Title: TG 56:9

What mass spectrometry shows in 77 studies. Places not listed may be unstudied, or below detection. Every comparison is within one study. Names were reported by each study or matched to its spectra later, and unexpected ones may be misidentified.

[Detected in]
blood plasma (Homo sapiens) [16 studies]
liver (Mus musculus) [8 studies]
blood serum (Homo sapiens) [6 studies]
blood plasma (Mus musculus) [5 studies]
sciatic nerve (Mus musculus) [3 studies]
blood plasma (Rattus norvegicus) [3 studies]
subcutaneous adipose tissue (Homo sapiens) [2 studies]
feces (Homo sapiens) [2 studies]
kidney (Mus musculus) [2 studies]
skeletal muscle (Mus musculus) [2 studies]
cerebral cortex (Mus musculus) [2 studies]
lung airways (Mus musculus) [2 studies]
blood serum (Mus musculus) [2 studies]
Huh7 cells (Homo sapiens) [1 study]
Huh-7 Lok cells (Homo sapiens) [1 study]
GSC 8-11 cells (Homo sapiens) [1 study]
skeletal muscle (Homo sapiens) [1 study]
muscle (Homo sapiens) [1 study]
K562 cells (Homo sapiens) [1 study]
BT-549 cells (Homo sapiens) [1 study]
breast milk (Homo sapiens) [1 study]
visceral adipose tissue (Homo sapiens) [1 study]
prostate (Homo sapiens) [1 study]
BE(2) cells (Homo sapiens) [1 study]
CHLA-122 cells (Homo sapiens) [1 study]
CHLA-15 cells (Homo sapiens) [1 study]
hepatocytes (Homo sapiens) [1 study]
thyroid (Homo sapiens) [1 study]
aortic valve (Homo sapiens) [1 study]
Hep3B cells (Homo sapiens) [1 study]
HT-1080 cells (Homo sapiens) [1 study]
juvenile whole animal (Metacarcinus magister) [1 study]
dorsal root ganglion (Mus musculus) [1 study]
retina (Mus musculus) [1 study]
macrophages (Mus musculus) [1 study]
epididymal adipose tissue (Mus musculus) [1 study]
basal ganglia (Mus musculus) [1 study]
cerebellum (Mus musculus) [1 study]
hippocampus (Mus musculus) [1 study]
hypothalamus (Mus musculus) [1 study]
medulla (Mus musculus) [1 study]
midbrain (Mus musculus) [1 study]
olfactory bulb (Mus musculus) [1 study]
pons (Mus musculus) [1 study]
thalamus (Mus musculus) [1 study]
blood serum (Mus musculus with Toxoplasma gondii) [1 study]
heart (Mus musculus) [1 study]
heart ventricle (Mus musculus) [1 study]
MC38 tumor (Mus musculus) [1 study]
visceral adipose tissue (Mus musculus) [1 study]
supraspinatus muscle (Rattus norvegicus) [1 study]
distal colon (Rattus norvegicus) [1 study]
liver (Rattus norvegicus) [1 study]
blood serum (Rattus norvegicus) [1 study]
kidney (Rattus norvegicus) [1 study]
lung (Rattus norvegicus) [1 study]

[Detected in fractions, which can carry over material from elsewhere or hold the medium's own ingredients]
corpus luteum, lipid droplets (Bos taurus) [1 study]
skeletal muscle, mitochondria (Homo sapiens) [1 study]
kidney cortex, mitochondria (Rattus norvegicus) [1 study]

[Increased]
tricuspid aortic valve tissue from female patients with fibro-calcific aortic valve disease; calcific vs mildly diseased section: 1.9-fold (n=6)
bicuspid aortic valve tissue from male patients with fibro-calcific aortic valve disease; calcific vs mildly diseased section: 2.8-fold (n=4)
blood plasma of mice; db/db diabetic vs db/m control: 2.1-fold (n=5)
blood plasma of male C57BL/6 mice; high-fat diet vs control diet, at 16 weeks: 1.5-fold (n=10)
blood plasma of healthy adults in a meal-challenge crossover study; GLA-rich borage oil meal vs control fat meal, both at 4 h: 3.6-fold (n=20)
blood plasma of healthy adults in a meal-challenge crossover study; 2 h after GLA-rich meal vs fasting baseline: 3.6-fold (n=22)
blood plasma of healthy adult volunteers; 2 h vs 0 h after a gamma-linolenic acid (borage oil) meal: 3.1-fold (n=22)
blood plasma of healthy adult volunteers; 4 h vs 0 h after a gamma-linolenic acid (borage oil) meal: 4.1-fold (n=22)
blood plasma of healthy adult volunteers; gamma-linolenic acid (borage oil) meal vs control-fat meal, 4 h after the meal: 3.5-fold (n=20)
blood plasma of healthy adults; 2 h after GLA-rich borage oil meal vs before the meal: 2.8-fold (n=22)
blood plasma of healthy adults; 4 h after GLA-rich borage oil meal vs before the meal: 3.7-fold (n=22)
blood plasma of healthy adults; GLA-rich borage oil meal vs control fat meal, both 4 h after the meal: 3-fold (n=20)
blood plasma of healthy adults; 2 h vs 0 h after gamma-linolenic acid fat meal: 3-fold (n=22)
blood plasma of healthy adults; 4 h vs 0 h after gamma-linolenic acid fat meal: 3.9-fold (n=22)
blood plasma of healthy adults; gamma-linolenic acid fat meal vs control fat meal, 4 h after the meal: 3-fold (n=20)
blood plasma of healthy adults; 2 h vs 0 h after a gamma-linolenic acid-rich fat meal: 3.2-fold (n=22)
blood plasma of healthy adults; 4 h vs 0 h after a gamma-linolenic acid-rich fat meal: 4-fold (n=22)
blood plasma of healthy adults; gamma-linolenic acid-rich fat vs control fat meal, 2 h after the meal: 2.8-fold (n=20)
blood plasma of healthy adults; gamma-linolenic acid-rich fat vs control fat meal, 4 h after the meal: 3.6-fold (n=20)
blood plasma of healthy adult volunteers; GLA fat meal (4 h) vs control fat meal (4 h): 4-fold (n=20)
blood plasma of healthy adult volunteers; 4 h after GLA fat meal vs baseline: 5.2-fold (n=22)
blood plasma of healthy adult humans; 2 h vs 0 h after gamma-linolenic acid fat meal: 4.1-fold (n=22)
blood plasma of healthy adult humans; 4 h vs 0 h after gamma-linolenic acid fat meal: 5.8-fold (n=22)
blood plasma of healthy adult humans; gamma-linolenic acid fat meal vs control fat meal, at 4 h: 4.3-fold (n=20)
blood plasma of healthy adults; GLA-rich borage oil meal vs control fat meal, 4 h after the meal: 5-fold (n=20)
blood plasma of healthy adults; 2 h after GLA-rich borage oil meal vs before the meal: 7.4-fold (n=22)
blood plasma of healthy adults; 4 h after GLA-rich borage oil meal vs before the meal: 9.3-fold (n=22)
blood plasma of healthy adults; gamma-linolenic acid (borage oil) meal vs control fat meal, both at 4 h: 4.3-fold (n=20)
blood plasma of healthy adults; 4 h after gamma-linolenic acid (borage oil) meal vs before the meal: 5.4-fold (n=22)
blood plasma of adult male FVB/NJ mice; streptozotocin-induced diabetes (16 weeks) vs non-diabetic vehicle: 3.1-fold (n=6)
human iPSC-derived brain organoids; PTEN, TP53, CDKN2A and CDKN2B knockout vs wild type, both 1 month old: 3-fold (n=5)
human iPSC-derived brain organoids; PTEN and TP53 knockout vs wild type, both 4 months old: 4.7-fold (n=5)
human iPSC-derived brain organoids; PTEN, TP53, CDKN2A and CDKN2B knockout vs wild type, both 4 months old: 4.7-fold (n=5)
human BT-549 breast cancer cells; eleostearic acid (25 µM, 8 h) vs vehicle, both with non-targeting siRNA: 28-fold (n=3)
human BT-549 breast cancer cells; eleostearic acid (25 µM, 8 h) vs vehicle, both with ACSL1 siRNA: 13-fold (n=3)
colon of rats; fish oil vs control: 18-fold (n=3)
colon of rats; fish oil vs no fish oil, both with AOM: 22-fold (n=3)
distal colon of rats; fish oil vs no fish oil, without tumor: 15-fold (n=3)
distal colon of rats; fish oil vs no fish oil, with tumor: 14-fold (n=3)
dorsal root ganglia of male C57BL/6 mice; high-fat diet vs control diet, at 16 weeks: 6.7-fold (n=10)
dorsal root ganglia of male C57BL/6 mice; high-fat diet vs control diet, at 24 weeks: 3.9-fold (n=10)
human Hep3B cells expressing wild-type PNPLA3; oleic acid (24 h) vs basal medium, in wild-type PNPLA3 cells: 2.8-fold (n=12)
human Hep3B cells expressing PNPLA3(I148M); oleic acid (24 h) vs basal medium, in PNPLA3(I148M) cells: 3.2-fold (n=12)
liver of adult male C57BL/6 mice; maternal high-fat diet vs maternal control diet, offspring on control diet: 7.5-fold (n=5)
sciatic nerve of mice; db/db diabetic vs db/m control: 2.6-fold (n=10)
subcutaneous white adipose tissue pools from humans; obese vs lean, subcutaneous depot: 4.2-fold (n=3)
left supraspinatus muscle of rats; 10 days after rotator cuff tear vs before tear: 6.8-fold (n=5)
left supraspinatus muscle of rats; 30 days after rotator cuff tear vs before tear: 6.3-fold (n=5)
left supraspinatus muscle of rats; 60 days after rotator cuff tear vs before tear: 15-fold (n=5)
visceral white adipose tissue pools from humans; obese vs lean, visceral depot: 1.9-fold (n=3)

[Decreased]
plasma of C57BL/6J mice from Jackson Laboratory; high-fat diet with placebo vs chow diet: 2.6-fold (n=3)
plasma of 129S1/SvImJ mice from Jackson Laboratory; high-fat diet with placebo vs chow diet: 3.3-fold (n=4)
plasma of 129S6/SvEvTac mice from Taconic Farms; high-fat diet with placebo vs chow diet: 7.3-fold (n=4)
plasma of female mice with experimental autoimmune encephalomyelitis; lauric acid-rich diet vs normal chow, both with vehicle: 50-fold (n=9)
blood plasma of rats fed a low-fat control diet; after meal vs before meal, control low-fat diet: 2-fold (n=10)
blood plasma of rats fed a high-fat diet; after meal vs before meal, high-fat diet: 2.8-fold (n=10)
blood plasma of rats fed a high-fat diet vs blood plasma of rats fed a low-fat control diet; high-fat diet vs low-fat control diet, before meal: 1.5-fold (n=10)
blood plasma of rats fed a high-fat diet vs blood plasma of rats fed a low-fat control diet; high-fat diet vs low-fat control diet, after meal: 2.2-fold (n=10)
blood plasma of 26-week-old female mice; alkylglycerol diet vs standard chow, in dilated cardiomyopathy: 3.1-fold (n=7)
blood plasma of 26-week-old female mice; alkylglycerol diet vs standard chow, in non-transgenic mice: 3.6-fold (n=11)
blood plasma of 26-week-old male mice; alkylglycerol diet vs standard chow, in dilated cardiomyopathy: 2.1-fold (n=8)
serum of adult male C57BL/6 mice; Toxoplasma gondii infection (7 weeks) vs uninfected: 1.5-fold (n=8)
dorsal root ganglia of male C57BL/6 mice; streptozotocin vs none, both on high-fat diet, at 16 weeks: 2.3-fold (n=10)
dorsal root ganglia of male C57BL/6 mice; diet reversal to 10% fat vs continued high-fat diet, at 24 weeks: 3.4-fold (n=10)
dorsal root ganglia of male C57BL/6 mice; diet reversal to 10% fat vs continued high-fat diet, both with streptozotocin, at 24 weeks: 3-fold (n=10)
feces of infants and young children; age 24 months vs birth: 12-fold (n=40)
ventricles of 26-week-old female mice; dilated cardiomyopathy vs non-transgenic, both on standard chow: 2.3-fold (n=8)
ventricles of 26-week-old male mice; dilated cardiomyopathy vs non-transgenic, both on standard chow: 2-fold (n=7)
ventricles of 26-week-old male mice; alkylglycerol diet vs standard chow, in dilated cardiomyopathy: 1.5-fold (n=8)
liver of 70-day-old male Sprague Dawley rats; neonatal bisphenol A vs vehicle, measured at 70 days: 2.1-fold (n=5)
liver of adult male C57BL/6 mice; macrophage Hif1a knockout vs wild type, maternal high-fat diet and control diet for offspring: 15-fold (n=5)
microdissected lung airways of adult male BALB/c mice; house dust mite sensitization vs saline, filtered air: 1.8-fold (n=8)
visceral adipose tissue of C57BL/6 mice bearing MC38 tumors; high fat diet vs control diet: 4.4-fold (n=5)